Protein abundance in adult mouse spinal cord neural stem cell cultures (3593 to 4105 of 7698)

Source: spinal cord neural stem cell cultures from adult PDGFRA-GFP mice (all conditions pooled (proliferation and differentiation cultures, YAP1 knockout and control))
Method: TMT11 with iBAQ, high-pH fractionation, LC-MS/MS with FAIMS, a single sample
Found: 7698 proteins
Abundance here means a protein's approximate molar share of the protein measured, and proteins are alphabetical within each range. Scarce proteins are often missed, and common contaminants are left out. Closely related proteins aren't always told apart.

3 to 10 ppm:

| gene | description |
| --- | --- |
| 2410002F23Rik | RIKEN cDNA 2410002F23 gene |
| Abcb8 | Mitochondrial potassium channel ATP-binding subunit |
| Acot2 | Acyl-coenzyme A thioesterase 2, mitochondrial |
| Adam9 | Disintegrin and metalloproteinase domain-containing protein 9 |
| Adck1 | AarF domain-containing protein kinase 1 |
| Adgra1 | Adhesion G protein-coupled receptor A1 |
| Adhfe1 | Hydroxyacid-oxoacid transhydrogenase, mitochondrial |
| Afg3l1 | Mitochondrial inner membrane m-AAA protease component AFG3L1 |
| Agap1 | Arf-GAP with GTPase, ANK repeat and PH domain-containing protein 1 |
| Agap3 | Arf-GAP with GTPase, ANK repeat and PH domain-containing protein 3 |
| Agfg2 | Arf-GAP domain and FG repeat-containing protein 2 |
| Ahdc1 | Transcription factor Gibbin |
| Aida | Axin interactor, dorsalization-associated protein |
| Akap1 | A-kinase anchor protein 1, mitochondrial |
| Alg14 | UDP-N-acetylglucosamine transferase subunit ALG14 |
| Amdhd2 | N-acetylglucosamine-6-phosphate deacetylase |
| Amer2 | APC membrane recruitment protein 2 |
| Ankle2 | Ankyrin repeat and LEM domain-containing protein 2 |
| Ankmy2 | Ankyrin repeat and MYND domain-containing protein 2 |
| Aplp2 | Amyloid beta precursor like protein 2 |
| Arfip2 | Arfaptin-2 |
| Arfrp1 | ADP-ribosylation factor-related protein 1 |
| Arhgap21 | Rho GTPase-activating protein 21 |
| Arhgap35 | Rho GTPase-activating protein 35 |
| Arhgef40 | Rho guanine nucleotide exchange factor 40 |
| Ark2n | Protein ARK2N |
| Arl14ep | ARL14 effector protein |
| Arl5a | ADP-ribosylation factor-like protein 5A |
| Arl6ip6 | ADP-ribosylation factor-like protein 6-interacting protein 6 |
| Armc8 | Armadillo repeat-containing protein 8 |
| Arrb2 | Beta-arrestin-2 |
| Arsk | Arylsulfatase K |
| Asap2 | Arf-GAP with SH3 domain, ANK repeat and PH domain-containing protein 2 |
| Ascc1 | Activating signal cointegrator 1 complex subunit 1 |
| Asl | Argininosuccinate lyase |
| Atf7 | Cyclic AMP-dependent transcription factor ATF-7 |
| Atp2c1 | Calcium-transporting ATPase type 2C member 1 |
| Atxn7l3b | Ataxin-7-like protein 3B |
| B3glct | Beta-1,3-glucosyltransferase |
| Bcl7c | B-cell CLL/lymphoma 7 protein family member C |
| Bdh2 | Dehydrogenase/reductase SDR family member 6 |
| Bloc1s1 | Biogenesis of lysosome-related organelles complex 1 subunit 1 |
| Bloc1s5 | Biogenesis of lysosome-related organelles complex 1 subunit 5 |
| Bnip2 | BCL2/adenovirus E1B 19 kDa protein-interacting protein 2 |
| Bnip3l | BCL2/adenovirus E1B 19 kDa protein-interacting protein 3-like |
| Bola3 | BolA-like protein 3 |
| Camk1 | Calcium/calmodulin-dependent protein kinase type 1 |
| Camkk2 | Calcium/calmodulin-dependent protein kinase kinase 2 |
| Caskin2 | Caskin-2 |
| Casp6 | Caspase-6 |
| Castor2 | Cytosolic arginine sensor for mTORC1 subunit 2 |
| Cbx1 | Chromobox protein homolog 1 |
| Cby1 | Protein chibby homolog 1 |
| Cc2d1b | Coiled-coil and C2 domain-containing protein 1B |
| Ccdc51 | Mitochondrial potassium channel |
| Ccdc59 | Thyroid transcription factor 1-associated protein 26 |
| Ccdc9 | Coiled-coil domain-containing protein 9 |
| Cd2ap | CD2-associated protein |
| Cd2bp2 | CD2 antigen cytoplasmic tail-binding protein 2 |
| Cd38 | ADP-ribosyl cyclase/cyclic ADP-ribose hydrolase 1 |
| Cdc34 | Ubiquitin-conjugating enzyme E2 R1 |
| Cdc42bpa | Serine/threonine-protein kinase MRCK alpha |
| Cdk19 | Cyclin-dependent kinase 19 |
| Cdk2ap1 | Cyclin-dependent kinase 2-associated protein 1 |
| Cdk4 | Cyclin-dependent kinase 4 |
| Cebpzos | Protein CEBPZOS |
| Chka | Choline kinase alpha |
| Chrac1 | Chromatin accessibility complex protein 1 |
| Clstn1 | Calsyntenin-1 |
| Clu | Clusterin |
| Cmc2 | COX assembly mitochondrial protein 2 homolog |
| Cmtr1 | Cap-specific mRNA (nucleoside-2'-O-)-methyltransferase 1 |
| Cnot6 | CCR4-NOT transcription complex subunit 6 |
| Cnpy4 | Protein canopy homolog 4 |
| Cog5 | Conserved oligomeric Golgi complex subunit 5 |
| Cog6 | Conserved oligomeric Golgi complex subunit 6 |
| Commd7 | COMM domain-containing protein 7 |
| Coro7 | Coronin-7 |
| Cox15 | Heme A synthase COX15 |
| Cox16 | Cytochrome c oxidase assembly protein COX16 homolog, mitochondrial |
| Cpeb4 | Cytoplasmic polyadenylation element-binding protein 4 |
| Cracd | Capping protein-inhibiting regulator of actin dynamics |
| Crat | Carnitine O-acetyltransferase |
| Crebbp | Histone lysine acetyltransferase CREBBP |
| Crlf1 | Cytokine receptor-like factor 1 |
| Crlf3 | Cytokine receptor-like factor 3 |
| Crnkl1 | Crooked neck-like protein 1 |
| Crocc | Rootletin |
| Csnk1e | Casein kinase I isoform epsilon |
| Csnk1g3/Csnk1g2 | Casein kinase I isoform gamma-3 |
| Cspg5 | Chondroitin sulfate proteoglycan 5 |
| Ctcf | Transcriptional repressor CTCF |
| Ctnna2 | Catenin alpha-2 |
| Cwc22 | Pre-mRNA-splicing factor CWC22 homolog |
| Cyb5r1 | NADH-cytochrome b5 reductase 1 |
| Cyth2 | Cytohesin-2 |
| Dcun1d5 | DCN1-like protein 5 |
| Dda1 | DET1- and DDB1-associated protein 1 |
| Ddr1 | Epithelial discoidin domain-containing receptor 1 |
| Ddx27 | Probable ATP-dependent RNA helicase DDX27 |
| Ddx49 | Probable ATP-dependent RNA helicase DDX49 |
| Ddx52 | Probable ATP-dependent RNA helicase DDX52 |
| Dennd2a | DENN domain-containing protein 2A |
| Dguok | Deoxyguanosine kinase, mitochondrial |
| Dhps | Deoxyhypusine synthase |
| Dhx57 | Putative ATP-dependent RNA helicase DHX57 |
| Dido1 | Death-inducer obliterator 1 |
| Dnajb2 | DnaJ homolog subfamily B member 2 |
| Dnajb6 | DnaJ homolog subfamily B member 6 |
| Dnajb9 | DnaJ homolog subfamily B member 9 |
| Dram2 | DNA damage-regulated autophagy modulator protein 2 |
| Dst | Dystonin |
| Dusp23 | Dual specificity protein phosphatase 23 |
| Dusp3 | Dual specificity protein phosphatase 3 |
| Dynll1 | Dynein light chain 1, cytoplasmic |
| Eapp | E2F-associated phosphoprotein |
| Edc3 | Enhancer of mRNA-decapping protein 3 |
| Edem3 | ER degradation-enhancing alpha-mannosidase-like protein 3 |
| Efcab14 | EF-hand calcium-binding domain-containing protein 14 |
| Ehmt2 | Histone-lysine N-methyltransferase EHMT2 |
| Eif2b4 | Translation initiation factor eIF2B subunit delta |
| Eloa | Elongin-A |
| Eloc | Elongin-C |
| Emd | Emerin |
| Endog | Endonuclease G, mitochondrial |
| Enpp4 | Bis(5'-adenosyl)-triphosphatase enpp4 |
| Epha5 | Ephrin type-A receptor 5 |
| Epn1 | Epsin-1 |
| Erap1 | Endoplasmic reticulum aminopeptidase 1 |
| Ercc6l | DNA excision repair protein ERCC-6-like |
| Etnk1 | Ethanolamine kinase 1 |
| Exoc4 | Exocyst complex component 4 |
| Exoc7 | Exocyst complex component 7 |
| Eya3 | Protein phosphatase EYA3 |
| Fadd | FAS-associated death domain protein |
| Faim | Fas apoptotic inhibitory molecule 1 |
| Fam107b | Protein FAM107B |
| Fam118b | Protein FAM118B |
| Fam20c | Extracellular serine/threonine protein kinase FAM20C |
| Fars2 | Phenylalanine--tRNA ligase, mitochondrial |
| Fbxo21 | F-box only protein 21 |
| Fbxo45 | F-box/SPRY domain-containing protein 1 |
| Fbxo6 | F-box only protein 6 |
| Fez1 | Fasciculation and elongation protein zeta-1 |
| Fgfr1op2 | FGFR1 oncogene partner 2 homolog |
| Fhip2a | FHF complex subunit HOOK interacting protein 2A |
| Fibp | Acidic fibroblast growth factor intracellular-binding protein |
| Fkbp7 | Peptidyl-prolyl cis-trans isomerase FKBP7 |
| Fn1 | Fibronectin |
| Foxk1 | Forkhead box protein K1 |
| Foxred1 | FAD-dependent oxidoreductase domain-containing protein 1 |
| Fsaf1 | 40S small subunit processome assembly factor 1 |
| Gak | Cyclin-G-associated kinase |
| Galnt7 | N-acetylgalactosaminyltransferase 7 |
| Gatd1 | Glutamine amidotransferase-like class 1 domain-containing protein 1 |
| Gbe1 | 1,4-alpha-glucan-branching enzyme |
| Ggps1 | Geranylgeranyl pyrophosphate synthase |
| Ghdc | GH3 domain-containing protein |
| Gid8 | Glucose-induced degradation protein 8 homolog |
| Git2 | ARF GTPase-activating protein GIT2 |
| Glmp | Glycosylated lysosomal membrane protein |
| Gnl2 | Nucleolar GTP-binding protein 2 |
| Gnpnat1 | Glucosamine 6-phosphate N-acetyltransferase |
| Gnptg | N-acetylglucosamine-1-phosphotransferase subunit gamma |
| Golga7 | Golgin subfamily A member 7 |
| Gon7 | EKC/KEOPS complex subunit GON7 |
| Gpc1 | Glypican-1 |
| Gpkow | G-patch domain and KOW motifs-containing protein |
| Gpn3 | GPN-loop GTPase 3 |
| Grm5 | Metabotropic glutamate receptor 5 |
| Gstm7 | Glutathione S-transferase Mu 7 |
| Habp4 | Intracellular hyaluronan-binding protein 4 |
| Hagh | Hydroxyacylglutathione hydrolase, mitochondrial |
| Haus6 | HAUS augmin-like complex, subunit 6 |
| Hdac3 | Histone deacetylase 3 |
| Hdac4 | Histone deacetylase 4 |
| Hdac6 | Protein deacetylase HDAC6 |
| Hemk2 | Methyltransferase HEMK2 |
| Hid1 | Protein HID1 |
| Hmg20a | High mobility group protein 20A |
| Hprt1 | Hypoxanthine-guanine phosphoribosyltransferase |
| Hs2st1 | Heparan sulfate 2-O-sulfotransferase 1 |
| Hsd17b7 | 3-keto-steroid reductase/17-beta-hydroxysteroid dehydrogenase 7 |
| Hspb8 | Heat shock protein beta-8 |
| Iba57 | Iron-sulfur cluster assembly factor IBA57, mitochondrial |
| Ift140 | Intraflagellar transport protein 140 homolog |
| Ikbkg | NF-kappa-B essential modulator |
| Imp3 | U3 small nucleolar ribonucleoprotein protein IMP3 |
| Ints5 | Integrator complex subunit 5 |
| Ints9 | Integrator complex subunit 9 |
| Irf2 | Interferon regulatory factor 2 |
| Irgm1 | Immunity-related GTPase family M protein 1 |
| Jmjd7 | Bifunctional peptidase and (3S)-lysyl hydroxylase Jmjd7 |
| Kdm3b | Lysine-specific demethylase 3B |
| Keap1 | Kelch-like ECH-associated protein 1 |
| Kif11 | Kinesin-like protein KIF11 |
| Kif13b | Kinesin family member 13B |
| Kif2c | Kinesin-like protein KIF2C |
| Kif4 | Chromosome-associated kinesin KIF4 |
| Kifc5b | Kinesin-like protein |
| Klhl22 | Kelch-like protein 22 |
| Klhl9 | Kelch-like protein 9 |
| Kntc1 | Kinetochore-associated protein 1 |
| Kpna3 | Importin subunit alpha-4 |
| Lactb | Serine beta-lactamase-like protein LACTB, mitochondrial |
| Lama1 | Laminin subunit alpha-1 |
| Lcmt2 | tRNA wybutosine-synthesizing protein 4 |
| Lmf1 | Lipase maturation factor 1 |
| Lpp | Lipoma-preferred partner homolog |
| Lrrc42 | Leucine-rich repeat-containing protein 42 |
| Lrrfip2 | Leucine-rich repeat flightless-interacting protein 2 |
| Ltn1 | E3 ubiquitin-protein ligase listerin |
| Ltv1 | Protein LTV1 homolog |
| Lysmd1 | LysM and putative peptidoglycan-binding domain-containing protein 1 |
| Lysmd2 | LysM and putative peptidoglycan-binding domain-containing protein 2 |
| Manea | Glycoprotein endo-alpha-1,2-mannosidase |
| Map1a | Microtubule-associated protein 1A |
| Map2k3 | Dual specificity mitogen-activated protein kinase kinase 3 |
| Map2k5 | Dual specificity mitogen-activated protein kinase kinase 5 |
| Marchf5 | E3 ubiquitin-protein ligase MARCHF5 |
| Mcrip2 | MAPK regulated corepressor interacting protein 2 |
| Med27 | Mediator of RNA polymerase II transcription subunit 27 |
| Med31 | Mediator of RNA polymerase II transcription subunit 31 |
| Mettl16 | RNA N(6)-adenosine-methyltransferase METTL16 |
| Mettl2 | tRNA N(3)-cytidine methyltransferase METTL2 |
| Mex3c | RNA-binding E3 ubiquitin-protein ligase MEX3C |
| Mfn1 | Mitofusin-1 |
| Mfsd1 | Lysosomal dipeptide transporter MFSD1 |
| Minpp1 | Multiple inositol polyphosphate phosphatase 1 |
| Mllt1 | Btk-PH-domain binding protein |
| Mmp15 | Matrix metalloproteinase-15 |
| Mmut | Methylmalonyl-CoA mutase, mitochondrial |
| Mob2 | MOB kinase activator 2 |
| Mospd1 | Motile sperm domain-containing protein 1 |
| Mphosph10 | U3 small nucleolar ribonucleoprotein protein MPP10 |
| Mre11 | Double-strand break repair protein MRE11 |
| Mrpl16 | Large ribosomal subunit protein uL16m |
| Mrpl23 | Large ribosomal subunit protein uL23m |
| Mrpl30 | Large ribosomal subunit protein uL30m |
| Mrps2 | Small ribosomal subunit protein uS2m |
| Mrps7 | Small ribosomal subunit protein uS7m |
| Mta1 | Metastasis-associated protein MTA1 |
| Mtcl3 | Microtubule cross-linking factor 3 |
| Mtmr1 | Phosphatidylinositol-3-phosphate phosphatase MTMR1 |
| Mtnd5 | NADH-ubiquinone oxidoreductase chain 5 |
| Mtor | Serine/threonine-protein kinase mTOR |
| Mvb12b | Multivesicular body subunit 12B |
| Naa38 | N-alpha-acetyltransferase 38, NatC auxiliary subunit |
| Nab1 | NGFI-A-binding protein 1 |
| Ncbp3 | Nuclear cap-binding protein subunit 3 |
| Nceh1 | Neutral cholesterol ester hydrolase 1 |
| Ncs1 | Neuronal calcium sensor 1 |
| Ndfip1 | NEDD4 family-interacting protein 1 |
| Ndufaf8 | NADH dehydrogenase [ubiquinone] 1 alpha subcomplex assembly factor 8 |
| Nectin1 | Nectin-1 |
| Nectin2 | Nectin-2 |
| Nedd1 | Protein NEDD1 |
| Nedd8 | Ubiquitin-like protein NEDD8 |
| Neil3 | Endonuclease 8-like 3 |
| Nemf | Ribosome quality control complex subunit NEMF |
| Nfib | Nuclear factor 1 B-type |
| Nfix | Nuclear factor 1 X-type |
| Niban2 | Protein Niban 2 |
| Nisch | Nischarin |
| Nme7 | Nucleoside diphosphate kinase homolog 7 |
| Nmt1 | Glycylpeptide N-tetradecanoyltransferase 1 |
| Noc2l | Nucleolar complex protein 2 homolog |
| Nol10 | Nucleolar protein 10 |
| Nol3 | Nucleolar protein 3 |
| Nop2 | 28S rRNA (cytosine-C(5))-methyltransferase |
| Npas3 | Neuronal PAS domain-containing protein 3 |
| Nrbp1 | Nuclear receptor-binding protein |
| Nrcam | Neuronal cell adhesion molecule |
| Nsmce3 | Non-structural maintenance of chromosomes element 3 homolog |
| Ntm | Neurotrimin |
| Ntmt1 | N-terminal Xaa-Pro-Lys N-methyltransferase 1 |
| Nucb2 | Nucleobindin-2 |
| Nudt19 | Acyl-coenzyme A diphosphatase NUDT19 |
| Numbl | Numb-like protein |
| Nup50 | Nuclear pore complex protein Nup50 |
| Nup62 | Nuclear pore glycoprotein p62 |
| Nup88 | Nuclear pore complex protein Nup88 |
| Nvl | Nuclear valosin-containing protein-like |
| Obi1 | ORC ubiquitin ligase 1 |
| Olig1 | Oligodendrocyte transcription factor 1 |
| Orc5 | Origin recognition complex subunit 5 |
| Osbpl11 | Oxysterol-binding protein-related protein 11 |
| Osbpl1a | Oxysterol-binding protein-related protein 1 |
| Osbpl8 | Oxysterol-binding protein-related protein 8 |
| P2rx7 | P2X purinoceptor 7 |
| P33monox | Putative monooxygenase p33MONOX |
| Paf1 | RNA polymerase II-associated factor 1 homolog |
| Palm | Paralemmin-1 |
| Pank2 | Pantothenate kinase 2, mitochondrial |
| Paqr4 | Progestin and adipoQ receptor family member 4 |
| Parg | Poly(ADP-ribose) glycohydrolase |
| Pcbp4 | Poly(rC)-binding protein 4 |
| Pcid2 | PCI domain-containing protein 2 |
| Pcm1 | Pericentriolar material 1 protein |
| Pcmtd1 | Protein-L-isoaspartate O-methyltransferase domain-containing protein 1 |
| Pdcd2 | Programmed cell death protein 2 |
| Pde1b | Dual specificity calcium/calmodulin-dependent 3',5'-cyclic nucleotide phosphodiesterase 1B |
| Pde6d | Retinal rod rhodopsin-sensitive cGMP 3',5'-cyclic phosphodiesterase subunit delta |
| Pds5a | Sister chromatid cohesion protein PDS5 homolog A |
| Pes1 | Pescadillo homolog |
| Pex10 | Peroxisome biogenesis factor 10 |
| Pex3 | Peroxisomal biogenesis factor 3 |
| Pex5 | Peroxisomal targeting signal 1 receptor |
| Pfkp | ATP-dependent 6-phosphofructokinase, platelet type |
| Phf21a | PHD finger protein 21A |
| Phf23 | PHD finger protein 23 |
| Phkg2 | Phosphorylase b kinase gamma catalytic chain, liver/testis isoform |
| Pigk | GPI-anchor transamidase |
| Pknox1 | Homeobox protein PKNOX1 |
| Pla2g15 | Lysosomal phospholipase A and acyltransferase |
| Plcg1 | 1-phosphatidylinositol 4,5-bisphosphate phosphodiesterase gamma-1 |
| Plekhb1 | Pleckstrin homology domain-containing family B member 1 |
| Plekhf2 | Pleckstrin homology domain-containing family F member 2 |
| Plekho2 | Pleckstrin homology domain-containing family O member 2 |
| Pnisr | Arginine/serine-rich protein PNISR |
| Pofut1 | GDP-fucose protein O-fucosyltransferase 1 |
| Poglut3 | Protein O-glucosyltransferase 3 |
| Pola1 | DNA polymerase alpha catalytic subunit |
| Pola2 | DNA polymerase alpha subunit B |
| Polr2d | DNA-directed RNA polymerase II subunit RPB4 |
| Pop1 | Processing of 1, ribonuclease P/MRP family, (S. cerevisiae) |
| Ppil4 | Peptidyl-prolyl cis-trans isomerase-like 4 |
| Ppm1l | Protein phosphatase 1L |
| Ppp1r12c | Protein phosphatase 1 regulatory subunit 12C |
| Ppp1r1a | Protein phosphatase 1 regulatory subunit 1A |
| Ppp1r21 | Protein phosphatase 1 regulatory subunit 21 |
| Ppp3cb | Serine/threonine-protein phosphatase 2B catalytic subunit beta isoform |
| Ppp6r1 | Serine/threonine-protein phosphatase 6 regulatory subunit 1 |
| Ppwd1 | Peptidylprolyl isomerase domain and WD repeat-containing protein 1 |
| Prepl | Prolyl endopeptidase-like |
| Prim2 | DNA primase large subunit |
| Prkce | Protein kinase C epsilon type |
| Prkd1 | Serine/threonine-protein kinase D1 |
| Prkrip1 | PRKR-interacting protein 1 |
| Prp4k | Serine/threonine-protein kinase PRP4 homolog |
| Prune1 | Exopolyphosphatase PRUNE1 |
| Psmf1 | Proteasome inhibitor PI31 subunit |
| Pstpip2 | Proline-serine-threonine phosphatase-interacting protein 2 |
| Pycr1 | Pyrroline-5-carboxylate reductase 1, mitochondrial |
| Q810N5 | Uncharacterized protein C12orf60 homolog |
| Q8K039 | Uncharacterized protein KIAA1143 homolog |
| Q922M7 | Ashwin |
| Q9CRC3 | UPF0235 protein C15orf40 homolog |
| Rab22a | Ras-related protein Rab-22A |
| Rab3gap1 | Rab3 GTPase-activating protein catalytic subunit |
| Rab5if | GEL complex subunit OPTI |
| Rabep1 | Rab GTPase-binding effector protein 1 |
| Rabggta | Geranylgeranyl transferase type-2 subunit alpha |
| Rabif | Guanine nucleotide exchange factor MSS4 |
| Rabl2 | Rab-like protein 2A |
| Racgap1 | Rac GTPase-activating protein 1 |
| Rad51c | DNA repair protein RAD51 homolog 3 |
| Rars2 | Probable arginine--tRNA ligase, mitochondrial |
| Rbm28 | RNA-binding protein 28 |
| Rbms2 | RNA-binding motif, single-stranded-interacting protein 2 |
| Rcl1 | RNA 3'-terminal phosphate cyclase-like protein |
| Rdh14 | Retinol dehydrogenase 14 |
| Reep1 | Receptor expression-enhancing protein 1 |
| Reps1 | RalBP1-associated Eps domain-containing protein 1 |
| Rexo4 | RNA exonuclease 4 |
| Rhob | Rho-related GTP-binding protein RhoB |
| Rimoc1 | RAB7A-interacting MON1-CCZ1 complex subunit 1 |
| Riok2 | Serine/threonine-protein kinase RIO2 |
| Rnf113a2 | Ring finger protein 113A2 |
| Rnf20 | E3 ubiquitin-protein ligase BRE1A |
| Rnf7 | RING-box protein 2 |
| Rora/Rorb/Rorc | Nuclear receptor ROR-alpha |
| Rpain | RPA-interacting protein |
| Rpia | Ribose-5-phosphate isomerase |
| Rrp12 | RRP12-like protein |
| Rrp8 | Ribosomal RNA-processing protein 8 |
| Rtn4ip1 | NAD(P)H oxidoreductase RTN4IP1, mitochondrial |
| Rusf1 | RUS family member 1 |
| Rwdd1 | RWD domain-containing protein 1 |
| S1pr1 | Sphingosine 1-phosphate receptor 1 |
| Saal1 | Protein SAAL1 |
| Sall3 | Sal-like protein 3 |
| Sardh | Sarcosine dehydrogenase, mitochondrial |
| Sat2 | Thialysine N-epsilon-acetyltransferase |
| Scaf4 | SR-related and CTD-associated factor 4 |
| Scamp1 | Secretory carrier-associated membrane protein 1 |
| Sec24b | SEC24 homolog B, COPII coat complex component |
| Sec24d | SEC24 homolog D, COPII coat complex component |
| Selenok | Selenoprotein K |
| Sema4b | Semaphorin-4B |
| Shisa4 | Protein shisa-4 |
| Sin3a | Paired amphipathic helix protein Sin3a |
| Sirpa | Tyrosine-protein phosphatase non-receptor type substrate 1 |
| Slain1 | SLAIN motif-containing protein 1 |
| Slain2 | SLAIN motif-containing protein 2 |
| Slbp | Histone RNA hairpin-binding protein |
| Slc20a1 | Sodium-dependent phosphate transporter 1 |
| Slc25a29 | Mitochondrial basic amino acids transporter |
| Slc46a1 | Proton-coupled folate transporter |
| Slfn9 | Schlafen family member 9 |
| Slmap | Sarcolemmal membrane-associated protein |
| Smad4 | Mothers against decapentaplegic homolog 4 |
| Smap | Small acidic protein |
| Smarcad1 | SWI/SNF-related matrix-associated actin-dependent regulator of chromatin subfamily A containing DEAD/H box 1 |
| Smarcc2 | SWI/SNF complex subunit SMARCC2 |
| Smc5 | Structural maintenance of chromosomes protein 5 |
| Smpd4 | Sphingomyelin phosphodiesterase 4 |
| Sntb2 | Beta-2-syntrophin |
| Snupn | Snurportin-1 |
| Snx4 | Sorting nexin-4 |
| Snx8 | Sorting nexin-8 |
| Sorbs1 | Sorbin and SH3 domain-containing protein 1 |
| Sos1 | Son of sevenless homolog 1 |
| Sox8 | Transcription factor SOX-8 |
| Spart | Spartin |
| Spout1 | 28S rRNA (uridine-N(3))-methyltransferase |
| Spry4 | Protein sprouty homolog 4 |
| Srl | Sarcalumenin |
| Srrm1 | Serine/arginine repetitive matrix protein 1 |
| Stag1 | Cohesin subunit SA-1 |
| Stam2 | Signal transducing adapter molecule 2 |
| Stard5 | StAR-related lipid transfer protein 5 |
| Strn | Striatin |
| Stx1b | Syntaxin-1B |
| Suds3 | Sin3 histone deacetylase corepressor complex component SDS3 |
| Surf1 | Surfeit locus protein 1 |
| Surf2 | Surfeit locus protein 2 |
| Svbp | Small vasohibin-binding protein |
| Syap1 | Synapse-associated protein 1 |
| Syf2 | Pre-mRNA-splicing factor SYF2 |
| Syt11 | Synaptotagmin-11 |
| Taok1 | Serine/threonine-protein kinase TAO1 |
| Tarbp2 | RISC-loading complex subunit TARBP2 |
| Tars2 | Threonine--tRNA ligase, mitochondrial |
| Tbc1d5 | TBC1 domain family member 5 |
| Tbce | Tubulin-specific chaperone E |
| Tcf12 | Transcription factor 12 |
| Tcf4 | Transcription factor 4 |
| Tex2 | Testis-expressed protein 2 |
| Tfb1m | Dimethyladenosine transferase 1, mitochondrial |
| Tfcp2 | Alpha-globin transcription factor CP2 |
| Tfip11 | Tuftelin-interacting protein 11 |
| Tgfb2 | Transforming growth factor beta-2 proprotein |
| Them4 | Acyl-coenzyme A thioesterase THEM4 |
| Timeless | Protein timeless homolog |
| Tjap1 | Tight junction-associated protein 1 |
| Tmcc3 | Transmembrane and coiled-coil domain protein 3 |
| Tmem147 | BOS complex subunit TMEM147 |
| Tmem165 | Putative divalent cation/proton antiporter TMEM165 |
| Tmem168 | Transmembrane protein 168 |
| Tmem209 | Transmembrane protein 209 |
| Tmem263 | Transmembrane protein 263 |
| Tmtc3 | Protein O-mannosyl-transferase TMTC3 |
| Tmx4 | Thioredoxin-related transmembrane protein 4 |
| Tnpo2 | Transportin-2 |
| Tor1aip2 | Torsin-1A-interacting protein 2 |
| Tp53 | Cellular tumor antigen p53 |
| Tppp | Tubulin polymerization-promoting protein |
| Traf4 | TNF receptor-associated factor 4 |
| Trappc11 | Trafficking protein particle complex subunit 11 |
| Trappc13 | Trafficking protein particle complex subunit 13 |
| Trappc8 | Trafficking protein particle complex 8 |
| Trim33 | E3 ubiquitin-protein ligase TRIM33 |
| Trmt5 | tRNA (guanine(37)-N(1))-methyltransferase |
| Tsr1 | Pre-rRNA-processing protein TSR1 homolog |
| Ttc27 | Tetratricopeptide repeat protein 27 |
| Ttpa | Alpha-tocopherol transfer protein |
| Tuba1c | Tubulin alpha-1C chain |
| Tubb4a | Tubulin beta-4A chain |
| Tubb4b | Tubulin beta-4B chain |
| Tulp3 | Tubby-related protein 3 |
| Txnl4a | Thioredoxin-like protein 4A |
| Ube2j2 | Ubiquitin-conjugating enzyme E2 J2 |
| Ube2q1 | Ubiquitin-conjugating enzyme E2 Q1 |
| Ube4a | Ubiquitin conjugation factor E4 A |
| Ubr5 | E3 ubiquitin-protein ligase UBR5 |
| Uevld | Ubiquitin-conjugating enzyme E2 variant 3 |
| Upf2 | Regulator of nonsense transcripts 2 |
| Upp1 | Uridine phosphorylase 1 |
| Usp15 | Ubiquitin carboxyl-terminal hydrolase 15 |
| Usp19 | Ubiquitin carboxyl-terminal hydrolase 19 |
| Usp24 | Ubiquitin carboxyl-terminal hydrolase 24 |
| Usp30 | Ubiquitin carboxyl-terminal hydrolase 30 |
| Usp8 | Ubiquitin carboxyl-terminal hydrolase 8 |
| Utp25 | U3 small nucleolar RNA-associated protein 25 homolog |
| Vangl2 | Vang-like protein 2 |
| Vps18 | Vacuolar protein sorting-associated protein 18 homolog |
| Vps36 | Vacuolar protein-sorting-associated protein 36 |
| Vps53 | Vacuolar protein sorting-associated protein 53 homolog |
| Vps72 | Vacuolar protein sorting-associated protein 72 homolog |
| Vwa8 | von Willebrand factor A domain-containing protein 8 |
| Washc4 | WASH complex subunit 4 |
| Wdfy2 | WD repeat and FYVE domain-containing protein 2 |
| Wdr43 | WD repeat-containing protein 43 |
| Wdr70 | WD repeat-containing protein 70 |
| Wdr76 | WD repeat-containing protein 76 |
| Wtap | Pre-mRNA-splicing regulator WTAP |
| Xrcc4 | DNA repair protein XRCC4 |
| Yap1 | Transcriptional coactivator YAP1 |
| Zc3h11a | Zinc finger CCCH domain-containing protein 11A |
| Zc3h7b | Zinc finger CCCH type containing 7B |
| Zdhhc17 | Palmitoyltransferase ZDHHC17 |
| Zdhhc6 | Palmitoyltransferase ZDHHC6 |
| Zeb1 | Zinc finger E-box-binding homeobox 1 |
| Zfand2b | AN1-type zinc finger protein 2B |
| Zfp91 | E3 ubiquitin-protein ligase ZFP91 |
| Zfpl1 | Zinc finger protein-like 1 |
| Zhx3 | Zinc fingers and homeoboxes protein 3 |
| Zmym4 | Zinc finger MYM-type protein 4 |
| Znf385a | Zinc finger protein 385A |
| Znf512 | Zinc finger protein 512 |
| Zng1 | Zinc-regulated GTPase metalloprotein activator 1 |
| Znrf2 | E3 ubiquitin-protein ligase ZNRF2 |